## Mouse epididymal white fat after isoflurane overdose compared with cervical dislocation

Fasted male C57BL/6J mice were killed with an overdose of the inhaled anesthetic isoflurane or by cervical dislocation, and epididymal fat was collected within minutes, frozen and profiled by HILIC LC-MS in negative mode. In both groups the animals were dead before dissection began.

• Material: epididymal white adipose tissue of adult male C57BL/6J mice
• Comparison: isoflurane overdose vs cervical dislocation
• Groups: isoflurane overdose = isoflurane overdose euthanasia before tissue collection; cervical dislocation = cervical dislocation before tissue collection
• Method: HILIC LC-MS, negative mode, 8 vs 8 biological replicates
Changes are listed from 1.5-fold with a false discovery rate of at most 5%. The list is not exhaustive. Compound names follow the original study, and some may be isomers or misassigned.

Of 64 compounds compared, 1 was higher and 4 lower in “isoflurane overdose” than in “cervical dislocation”.

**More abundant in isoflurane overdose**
Metabolite	Fold change
Citrulline	1.6x

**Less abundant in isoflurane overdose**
Molecule	Fold change
4-Aminobenzoic acid or Anthranilic acid	2.2x
Glycine	2.1x
Arginine	1.9x
N-Acetylornithine	1.8x

Several differences involve the arginine–ornithine pathway: citrulline is higher after isoflurane overdose, while arginine and N-acetylornithine are lower. Glycine and 4-aminobenzoic or anthranilic acid are also lower.